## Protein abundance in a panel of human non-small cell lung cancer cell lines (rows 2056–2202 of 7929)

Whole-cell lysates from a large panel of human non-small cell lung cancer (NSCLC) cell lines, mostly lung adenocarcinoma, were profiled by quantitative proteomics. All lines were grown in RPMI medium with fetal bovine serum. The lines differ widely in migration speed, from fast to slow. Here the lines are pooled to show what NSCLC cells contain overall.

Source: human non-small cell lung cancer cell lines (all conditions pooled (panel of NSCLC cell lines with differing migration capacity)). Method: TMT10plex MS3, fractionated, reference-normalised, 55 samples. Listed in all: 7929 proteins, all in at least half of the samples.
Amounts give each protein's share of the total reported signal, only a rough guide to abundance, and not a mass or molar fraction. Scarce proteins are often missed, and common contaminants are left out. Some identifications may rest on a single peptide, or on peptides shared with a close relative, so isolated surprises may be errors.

{"Rank": 2056, "Gene": "WDR70", "Protein name": "WD repeat-containing protein 70", "Abundance (ppm)": 72, "Detected in": "55/55"}
{"Rank": 2057, "Gene": "CPD", "Protein name": "Carboxypeptidase D", "Abundance (ppm)": 72, "Detected in": "55/55"}
{"Rank": 2058, "Gene": "ARHGEF18", "Protein name": "Rho guanine nucleotide exchange factor 18", "Abundance (ppm)": 72, "Detected in": "55/55"}
{"Rank": 2059, "Gene": "CRTAP", "Protein name": "Cartilage-associated protein", "Abundance (ppm)": 72, "Detected in": "55/55"}
{"Rank": 2060, "Gene": "SPCS3", "Protein name": "Signal peptidase complex subunit 3", "Abundance (ppm)": 72, "Detected in": "55/55"}
{"Rank": 2061, "Gene": "GOLM1", "Protein name": "Golgi membrane protein 1", "Abundance (ppm)": 72, "Detected in": "55/55"}
{"Rank": 2062, "Gene": "YKT6", "Protein name": "Synaptobrevin homolog YKT6", "Abundance (ppm)": 71, "Detected in": "55/55"}
{"Rank": 2063, "Gene": "DCAF7", "Protein name": "DDB1- and CUL4-associated factor 7", "Abundance (ppm)": 71, "Detected in": "55/55"}
{"Rank": 2064, "Gene": "KIF1B", "Protein name": "Kinesin-like protein KIF1B", "Abundance (ppm)": 71, "Detected in": "55/55"}
{"Rank": 2065, "Gene": "LMAN2", "Protein name": "Vesicular integral-membrane protein VIP36", "Abundance (ppm)": 71, "Detected in": "55/55"}
{"Rank": 2066, "Gene": "NDUFS7", "Protein name": "NADH dehydrogenase [ubiquinone] iron-sulfur protein 7, mitochondrial", "Abundance (ppm)": 71, "Detected in": "55/55"}
{"Rank": 2067, "Gene": "SELENBP1", "Protein name": "Methanethiol oxidase", "Abundance (ppm)": 71, "Detected in": "55/55"}
{"Rank": 2068, "Gene": "NDUFAF7", "Protein name": "Protein arginine methyltransferase NDUFAF7, mitochondrial", "Abundance (ppm)": 71, "Detected in": "55/55"}
{"Rank": 2069, "Gene": "ATG7", "Protein name": "Ubiquitin-like modifier-activating enzyme ATG7", "Abundance (ppm)": 71, "Detected in": "55/55"}
{"Rank": 2070, "Gene": "ZNRD2", "Protein name": "Protein ZNRD2", "Abundance (ppm)": 71, "Detected in": "55/55"}
{"Rank": 2071, "Gene": "FRYL", "Protein name": "Protein furry homolog-like", "Abundance (ppm)": 71, "Detected in": "55/55"}
{"Rank": 2072, "Gene": "PRMT3", "Protein name": "Protein arginine N-methyltransferase 3", "Abundance (ppm)": 71, "Detected in": "55/55"}
{"Rank": 2073, "Gene": "SERPINB2", "Protein name": "Plasminogen activator inhibitor 2", "Abundance (ppm)": 71, "Detected in": "55/55"}
{"Rank": 2074, "Gene": "EEFSEC", "Protein name": "Selenocysteine-specific elongation factor", "Abundance (ppm)": 71, "Detected in": "55/55"}
{"Rank": 2075, "Gene": "RELA", "Protein name": "Transcription factor p65", "Abundance (ppm)": 71, "Detected in": "55/55"}
{"Rank": 2076, "Gene": "HAGH", "Protein name": "Hydroxyacylglutathione hydrolase, mitochondrial", "Abundance (ppm)": 71, "Detected in": "55/55"}
{"Rank": 2077, "Gene": "GCDH", "Protein name": "Glutaryl-CoA dehydrogenase, mitochondrial", "Abundance (ppm)": 71, "Detected in": "55/55"}
{"Rank": 2078, "Gene": "GPX1", "Protein name": "Glutathione peroxidase 1", "Abundance (ppm)": 71, "Detected in": "55/55"}
{"Rank": 2079, "Gene": "MTOR", "Protein name": "Serine/threonine-protein kinase mTOR", "Abundance (ppm)": 71, "Detected in": "55/55"}
{"Rank": 2080, "Gene": "NECAP1", "Protein name": "Adaptin ear-binding coat-associated protein 1", "Abundance (ppm)": 71, "Detected in": "55/55"}
{"Rank": 2081, "Gene": "IQGAP2", "Protein name": "Ras GTPase-activating-like protein IQGAP2", "Abundance (ppm)": 71, "Detected in": "55/55"}
{"Rank": 2082, "Gene": "NDUFA6", "Protein name": "NADH dehydrogenase [ubiquinone] 1 alpha subcomplex subunit 6", "Abundance (ppm)": 70, "Detected in": "55/55"}
{"Rank": 2083, "Gene": "CIP2A", "Protein name": "Protein CIP2A", "Abundance (ppm)": 70, "Detected in": "55/55"}
{"Rank": 2084, "Gene": "ARFGAP1", "Protein name": "ADP-ribosylation factor GTPase-activating protein 1", "Abundance (ppm)": 70, "Detected in": "55/55"}
{"Rank": 2085, "Gene": "CUL2", "Protein name": "Cullin-2", "Abundance (ppm)": 70, "Detected in": "55/55"}
{"Rank": 2086, "Gene": "CBS", "Protein name": "Cystathionine beta-synthase", "Abundance (ppm)": 70, "Detected in": "55/55"}
{"Rank": 2087, "Gene": "GMPPB", "Protein name": "Mannose-1-phosphate guanylyltransferase catalytic subunit beta", "Abundance (ppm)": 70, "Detected in": "55/55"}
{"Rank": 2088, "Gene": "COX6B1", "Protein name": "Cytochrome c oxidase subunit 6B1", "Abundance (ppm)": 70, "Detected in": "55/55"}
{"Rank": 2089, "Gene": "BMI1", "Protein name": "Polycomb complex protein BMI-1", "Abundance (ppm)": 70, "Detected in": "55/55"}
{"Rank": 2090, "Gene": "SRSF11", "Protein name": "Serine/arginine-rich splicing factor 11", "Abundance (ppm)": 70, "Detected in": "55/55"}
{"Rank": 2091, "Gene": "HSPBP1", "Protein name": "Hsp70-binding protein 1", "Abundance (ppm)": 70, "Detected in": "55/55"}
{"Rank": 2092, "Gene": "LMAN1", "Protein name": "Protein ERGIC-53", "Abundance (ppm)": 70, "Detected in": "55/55"}
{"Rank": 2093, "Gene": "ARHGAP18", "Protein name": "Rho GTPase-activating protein 18", "Abundance (ppm)": 70, "Detected in": "55/55"}
{"Rank": 2094, "Gene": "LIN7C", "Protein name": "Protein lin-7 homolog C", "Abundance (ppm)": 70, "Detected in": "55/55"}
{"Rank": 2095, "Gene": "UBA3", "Protein name": "NEDD8-activating enzyme E1 catalytic subunit", "Abundance (ppm)": 70, "Detected in": "55/55"}
{"Rank": 2096, "Gene": "PBRM1", "Protein name": "Protein polybromo-1", "Abundance (ppm)": 70, "Detected in": "55/55"}
{"Rank": 2097, "Gene": "EIF2D", "Protein name": "Eukaryotic translation initiation factor 2D", "Abundance (ppm)": 70, "Detected in": "55/55"}
{"Rank": 2098, "Gene": "NUP85", "Protein name": "Nuclear pore complex protein Nup85", "Abundance (ppm)": 70, "Detected in": "55/55"}
{"Rank": 2099, "Gene": "MAP3K20", "Protein name": "Mitogen-activated protein kinase kinase kinase 20", "Abundance (ppm)": 69, "Detected in": "55/55"}
{"Rank": 2100, "Gene": "L2HGDH", "Protein name": "L-2-hydroxyglutarate dehydrogenase, mitochondrial", "Abundance (ppm)": 69, "Detected in": "55/55"}
{"Rank": 2101, "Gene": "NR3C1", "Protein name": "Glucocorticoid receptor", "Abundance (ppm)": 69, "Detected in": "55/55"}
{"Rank": 2102, "Gene": "LLGL2", "Protein name": "LLGL scribble cell polarity complex component 2", "Abundance (ppm)": 69, "Detected in": "55/55"}
{"Rank": 2103, "Gene": "IDH3B", "Protein name": "Isocitrate dehydrogenase [NAD] subunit beta, mitochondrial", "Abundance (ppm)": 69, "Detected in": "55/55"}
{"Rank": 2104, "Gene": "HDGFL2", "Protein name": "Hepatoma-derived growth factor-related protein 2", "Abundance (ppm)": 69, "Detected in": "55/55"}
{"Rank": 2105, "Gene": "PAIP1", "Protein name": "Polyadenylate-binding protein-interacting protein 1", "Abundance (ppm)": 69, "Detected in": "55/55"}
{"Rank": 2106, "Gene": "NDUFS3", "Protein name": "NADH dehydrogenase [ubiquinone] iron-sulfur protein 3, mitochondrial", "Abundance (ppm)": 69, "Detected in": "55/55"}
{"Rank": 2107, "Gene": "CLIP2", "Protein name": "CAP-Gly domain-containing linker protein 2", "Abundance (ppm)": 69, "Detected in": "55/55"}
{"Rank": 2108, "Gene": "ARHGEF16", "Protein name": "Rho guanine nucleotide exchange factor 16", "Abundance (ppm)": 69, "Detected in": "55/55"}
{"Rank": 2109, "Gene": "XRN1", "Protein name": "5'-3' exoribonuclease 1", "Abundance (ppm)": 69, "Detected in": "55/55"}
{"Rank": 2110, "Gene": "NOB1", "Protein name": "RNA-binding protein NOB1", "Abundance (ppm)": 69, "Detected in": "55/55"}
{"Rank": 2111, "Gene": "TPM1", "Protein name": "Tropomyosin alpha-1 chain", "Abundance (ppm)": 69, "Detected in": "55/55"}
{"Rank": 2112, "Gene": "PAM16", "Protein name": "Mitochondrial import inner membrane translocase subunit TIM16", "Abundance (ppm)": 69, "Detected in": "55/55"}
{"Rank": 2113, "Gene": "COX6C", "Protein name": "Cytochrome c oxidase subunit 6C", "Abundance (ppm)": 69, "Detected in": "55/55"}
{"Rank": 2114, "Gene": "UBE4A", "Protein name": "Ubiquitin conjugation factor E4 A", "Abundance (ppm)": 69, "Detected in": "55/55"}
{"Rank": 2115, "Gene": "DHX8", "Protein name": "ATP-dependent RNA helicase DHX8", "Abundance (ppm)": 68, "Detected in": "55/55"}
{"Rank": 2116, "Gene": "GOLPH3", "Protein name": "Golgi phosphoprotein 3", "Abundance (ppm)": 68, "Detected in": "55/55"}
{"Rank": 2117, "Gene": "KYAT3", "Protein name": "Kynurenine--oxoglutarate transaminase 3", "Abundance (ppm)": 68, "Detected in": "55/55"}
{"Rank": 2118, "Gene": "TIMM8A", "Protein name": "Mitochondrial import inner membrane translocase subunit Tim8 A", "Abundance (ppm)": 68, "Detected in": "55/55"}
{"Rank": 2119, "Gene": "RTCA", "Protein name": "RNA 3'-terminal phosphate cyclase", "Abundance (ppm)": 68, "Detected in": "55/55"}
{"Rank": 2120, "Gene": "GNAS", "Protein name": "Guanine nucleotide-binding protein G(s) subunit alpha isoforms short", "Abundance (ppm)": 68, "Detected in": "55/55"}
{"Rank": 2121, "Gene": "MRPL30", "Protein name": "Large ribosomal subunit protein uL30m", "Abundance (ppm)": 68, "Detected in": "55/55"}
{"Rank": 2122, "Gene": "PES1", "Protein name": "Pescadillo homolog", "Abundance (ppm)": 68, "Detected in": "55/55"}
{"Rank": 2123, "Gene": "CHD1L", "Protein name": "Chromodomain-helicase-DNA-binding protein 1-like", "Abundance (ppm)": 68, "Detected in": "55/55"}
{"Rank": 2124, "Gene": "TRMT5", "Protein name": "tRNA (guanine(37)-N(1))-methyltransferase", "Abundance (ppm)": 68, "Detected in": "55/55"}
{"Rank": 2125, "Gene": "OCIAD2", "Protein name": "OCIA domain-containing protein 2", "Abundance (ppm)": 68, "Detected in": "54/55"}
{"Rank": 2126, "Gene": "UTP14A", "Protein name": "U3 small nucleolar RNA-associated protein 14 homolog A", "Abundance (ppm)": 68, "Detected in": "55/55"}
{"Rank": 2127, "Gene": "DERPC", "Protein name": "Decreased expression in renal and prostate cancer protein", "Abundance (ppm)": 68, "Detected in": "55/55"}
{"Rank": 2128, "Gene": "PPP2R5E", "Protein name": "Serine/threonine-protein phosphatase 2A 56 kDa regulatory subunit epsilon isoform", "Abundance (ppm)": 68, "Detected in": "55/55"}
{"Rank": 2129, "Gene": "CMSS1", "Protein name": "Protein CMSS1", "Abundance (ppm)": 68, "Detected in": "55/55"}
{"Rank": 2130, "Gene": "MICAL3", "Protein name": "[F-actin]-monooxygenase MICAL3", "Abundance (ppm)": 68, "Detected in": "55/55"}
{"Rank": 2131, "Gene": "UBLCP1", "Protein name": "Ubiquitin-like domain-containing CTD phosphatase 1", "Abundance (ppm)": 68, "Detected in": "55/55"}
{"Rank": 2132, "Gene": "RAB8A", "Protein name": "Ras-related protein Rab-8A", "Abundance (ppm)": 68, "Detected in": "55/55"}
{"Rank": 2133, "Gene": "PAF1", "Protein name": "RNA polymerase II-associated factor 1 homolog", "Abundance (ppm)": 68, "Detected in": "55/55"}
{"Rank": 2134, "Gene": "GCC2", "Protein name": "GRIP and coiled-coil domain-containing protein 2", "Abundance (ppm)": 68, "Detected in": "55/55"}
{"Rank": 2135, "Gene": "WDR75", "Protein name": "WD repeat-containing protein 75", "Abundance (ppm)": 68, "Detected in": "55/55"}
{"Rank": 2136, "Gene": "CDK12", "Protein name": "Cyclin-dependent kinase 12", "Abundance (ppm)": 67, "Detected in": "55/55"}
{"Rank": 2137, "Gene": "SFSWAP", "Protein name": "Splicing factor, suppressor of white-apricot homolog", "Abundance (ppm)": 67, "Detected in": "55/55"}
{"Rank": 2138, "Gene": "MOGS", "Protein name": "Mannosyl-oligosaccharide glucosidase", "Abundance (ppm)": 67, "Detected in": "55/55"}
{"Rank": 2139, "Gene": "RPRD1B", "Protein name": "Regulation of nuclear pre-mRNA domain-containing protein 1B", "Abundance (ppm)": 67, "Detected in": "55/55"}
{"Rank": 2140, "Gene": "HDAC1", "Protein name": "Histone deacetylase 1", "Abundance (ppm)": 67, "Detected in": "55/55"}
{"Rank": 2141, "Gene": "ACADS", "Protein name": "Short-chain specific acyl-CoA dehydrogenase, mitochondrial", "Abundance (ppm)": 67, "Detected in": "55/55"}
{"Rank": 2142, "Gene": "EIF1", "Protein name": "Eukaryotic translation initiation factor 1", "Abundance (ppm)": 67, "Detected in": "55/55"}
{"Rank": 2143, "Gene": "ARL2", "Protein name": "ADP-ribosylation factor-like protein 2", "Abundance (ppm)": 67, "Detected in": "55/55"}
{"Rank": 2144, "Gene": "NEDD8", "Protein name": "Ubiquitin-like protein NEDD8", "Abundance (ppm)": 67, "Detected in": "55/55"}
{"Rank": 2145, "Gene": "MCCC1", "Protein name": "Methylcrotonoyl-CoA carboxylase subunit alpha, mitochondrial", "Abundance (ppm)": 67, "Detected in": "55/55"}
{"Rank": 2146, "Gene": "MRPL37", "Protein name": "Large ribosomal subunit protein mL37", "Abundance (ppm)": 67, "Detected in": "55/55"}
{"Rank": 2147, "Gene": "HINT2", "Protein name": "Adenosine 5'-monophosphoramidase HINT2", "Abundance (ppm)": 67, "Detected in": "55/55"}
{"Rank": 2148, "Gene": "GRN", "Protein name": "Progranulin", "Abundance (ppm)": 67, "Detected in": "55/55"}
{"Rank": 2149, "Gene": "ACAP2", "Protein name": "Arf-GAP with coiled-coil, ANK repeat and PH domain-containing protein 2", "Abundance (ppm)": 67, "Detected in": "55/55"}
{"Rank": 2150, "Gene": "RPL14", "Protein name": "Large ribosomal subunit protein eL14", "Abundance (ppm)": 67, "Detected in": "55/55"}
{"Rank": 2151, "Gene": "CRNKL1", "Protein name": "Crooked neck-like protein 1", "Abundance (ppm)": 67, "Detected in": "55/55"}
{"Rank": 2152, "Gene": "GNE", "Protein name": "Bifunctional UDP-N-acetylglucosamine 2-epimerase/N-acetylmannosamine kinase", "Abundance (ppm)": 66, "Detected in": "55/55"}
{"Rank": 2153, "Gene": "BROX", "Protein name": "BRO1 domain-containing protein BROX", "Abundance (ppm)": 66, "Detected in": "55/55"}
{"Rank": 2154, "Gene": "SH3BGRL", "Protein name": "Adapter SH3BGRL", "Abundance (ppm)": 66, "Detected in": "55/55"}
{"Rank": 2155, "Gene": "RGS10", "Protein name": "Regulator of G-protein signaling 10", "Abundance (ppm)": 66, "Detected in": "55/55"}
{"Rank": 2156, "Gene": "MYH11", "Protein name": "Myosin-11", "Abundance (ppm)": 66, "Detected in": "55/55"}
{"Rank": 2157, "Gene": "UTP18", "Protein name": "U3 small nucleolar RNA-associated protein 18 homolog", "Abundance (ppm)": 66, "Detected in": "55/55"}
{"Rank": 2158, "Gene": "MECR", "Protein name": "Enoyl-[acyl-carrier-protein] reductase, mitochondrial", "Abundance (ppm)": 66, "Detected in": "55/55"}
{"Rank": 2159, "Gene": "CBX8", "Protein name": "Chromobox protein homolog 8", "Abundance (ppm)": 66, "Detected in": "55/55"}
{"Rank": 2160, "Gene": "MRPL57", "Protein name": "Large ribosomal subunit protein mL63", "Abundance (ppm)": 66, "Detected in": "55/55"}
{"Rank": 2161, "Gene": "ARFGAP2", "Protein name": "ADP-ribosylation factor GTPase-activating protein 2", "Abundance (ppm)": 66, "Detected in": "55/55"}
{"Rank": 2162, "Gene": "COL6A1", "Protein name": "Collagen alpha-1(VI) chain", "Abundance (ppm)": 66, "Detected in": "55/55"}
{"Rank": 2163, "Gene": "IRGQ", "Protein name": "Immunity-related GTPase family Q protein", "Abundance (ppm)": 66, "Detected in": "55/55"}
{"Rank": 2164, "Gene": "PURB", "Protein name": "Transcriptional regulator protein Pur-beta", "Abundance (ppm)": 66, "Detected in": "55/55"}
{"Rank": 2165, "Gene": "STRN4", "Protein name": "Striatin-4", "Abundance (ppm)": 66, "Detected in": "55/55"}
{"Rank": 2166, "Gene": "RABGAP1", "Protein name": "Rab GTPase-activating protein 1", "Abundance (ppm)": 66, "Detected in": "55/55"}
{"Rank": 2167, "Gene": "SCPEP1", "Protein name": "Retinoid-inducible serine carboxypeptidase", "Abundance (ppm)": 66, "Detected in": "55/55"}
{"Rank": 2168, "Gene": "FKBP15", "Protein name": "FK506-binding protein 15", "Abundance (ppm)": 66, "Detected in": "55/55"}
{"Rank": 2169, "Gene": "CALB2", "Protein name": "Calretinin", "Abundance (ppm)": 66, "Detected in": "55/55"}
{"Rank": 2170, "Gene": "PACSIN3", "Protein name": "Protein kinase C and casein kinase substrate in neurons protein 3", "Abundance (ppm)": 66, "Detected in": "55/55"}
{"Rank": 2171, "Gene": "GAMT", "Protein name": "Guanidinoacetate N-methyltransferase", "Abundance (ppm)": 66, "Detected in": "55/55"}
{"Rank": 2172, "Gene": "SRC", "Protein name": "Proto-oncogene tyrosine-protein kinase Src", "Abundance (ppm)": 66, "Detected in": "55/55"}
{"Rank": 2173, "Gene": "MRPL38", "Protein name": "Large ribosomal subunit protein mL38", "Abundance (ppm)": 66, "Detected in": "55/55"}
{"Rank": 2174, "Gene": "ABLIM1", "Protein name": "Actin-binding LIM protein 1", "Abundance (ppm)": 66, "Detected in": "55/55"}
{"Rank": 2175, "Gene": "ADRM1", "Protein name": "Proteasomal ubiquitin receptor ADRM1", "Abundance (ppm)": 65, "Detected in": "55/55"}
{"Rank": 2176, "Gene": "ALAD", "Protein name": "Delta-aminolevulinic acid dehydratase", "Abundance (ppm)": 65, "Detected in": "55/55"}
{"Rank": 2177, "Gene": "NGDN", "Protein name": "Neuroguidin", "Abundance (ppm)": 65, "Detected in": "55/55"}
{"Rank": 2178, "Gene": "NAPSA", "Protein name": "Napsin-A", "Abundance (ppm)": 65, "Detected in": "47/55"}
{"Rank": 2179, "Gene": "GM2A", "Protein name": "Ganglioside GM2 activator", "Abundance (ppm)": 65, "Detected in": "55/55"}
{"Rank": 2180, "Gene": "AKAP13", "Protein name": "A-kinase anchor protein 13", "Abundance (ppm)": 65, "Detected in": "55/55"}
{"Rank": 2181, "Gene": "FKBP8", "Protein name": "Peptidyl-prolyl cis-trans isomerase FKBP8", "Abundance (ppm)": 65, "Detected in": "55/55"}
{"Rank": 2182, "Gene": "PPIL3", "Protein name": "Peptidyl-prolyl cis-trans isomerase-like 3", "Abundance (ppm)": 65, "Detected in": "55/55"}
{"Rank": 2183, "Gene": "EPS8", "Protein name": "Epidermal growth factor receptor kinase substrate 8", "Abundance (ppm)": 65, "Detected in": "55/55"}
{"Rank": 2184, "Gene": "STOM", "Protein name": "Stomatin", "Abundance (ppm)": 65, "Detected in": "55/55"}
{"Rank": 2185, "Gene": "SNX5", "Protein name": "Sorting nexin-5", "Abundance (ppm)": 65, "Detected in": "55/55"}
{"Rank": 2186, "Gene": "MON2", "Protein name": "Protein MON2 homolog", "Abundance (ppm)": 65, "Detected in": "55/55"}
{"Rank": 2187, "Gene": "NIPSNAP1", "Protein name": "Protein NipSnap homolog 1", "Abundance (ppm)": 65, "Detected in": "55/55"}
{"Rank": 2188, "Gene": "FCHO2", "Protein name": "F-BAR domain only protein 2", "Abundance (ppm)": 65, "Detected in": "55/55"}
{"Rank": 2189, "Gene": "NPTN", "Protein name": "Neuroplastin", "Abundance (ppm)": 65, "Detected in": "55/55"}
{"Rank": 2190, "Gene": "PLPBP", "Protein name": "Pyridoxal phosphate homeostasis protein", "Abundance (ppm)": 65, "Detected in": "55/55"}
{"Rank": 2191, "Gene": "CIAPIN1", "Protein name": "Anamorsin", "Abundance (ppm)": 65, "Detected in": "55/55"}
{"Rank": 2192, "Gene": "EXOSC8", "Protein name": "Exosome complex component RRP43", "Abundance (ppm)": 65, "Detected in": "55/55"}
{"Rank": 2193, "Gene": "GCLM", "Protein name": "Glutamate--cysteine ligase regulatory subunit", "Abundance (ppm)": 65, "Detected in": "55/55"}
{"Rank": 2194, "Gene": "DCTN6", "Protein name": "Dynactin subunit 6", "Abundance (ppm)": 65, "Detected in": "55/55"}
{"Rank": 2195, "Gene": "LMCD1", "Protein name": "LIM and cysteine-rich domains protein 1", "Abundance (ppm)": 65, "Detected in": "55/55"}
{"Rank": 2196, "Gene": "NUDCD3", "Protein name": "NudC domain-containing protein 3", "Abundance (ppm)": 65, "Detected in": "55/55"}
{"Rank": 2197, "Gene": "TRAPPC6B", "Protein name": "Trafficking protein particle complex subunit 6B", "Abundance (ppm)": 64, "Detected in": "55/55"}
{"Rank": 2198, "Gene": "MRPS23", "Protein name": "Small ribosomal subunit protein mS23", "Abundance (ppm)": 64, "Detected in": "55/55"}
{"Rank": 2199, "Gene": "RBM42", "Protein name": "RNA-binding protein 42", "Abundance (ppm)": 64, "Detected in": "55/55"}
{"Rank": 2200, "Gene": "DIS3L2", "Protein name": "DIS3-like exonuclease 2", "Abundance (ppm)": 64, "Detected in": "55/55"}
{"Rank": 2201, "Gene": "MET", "Protein name": "Hepatocyte growth factor receptor", "Abundance (ppm)": 64, "Detected in": "55/55"}
{"Rank": 2202, "Gene": "GTF3C1", "Protein name": "General transcription factor 3C polypeptide 1", "Abundance (ppm)": 64, "Detected in": "55/55"}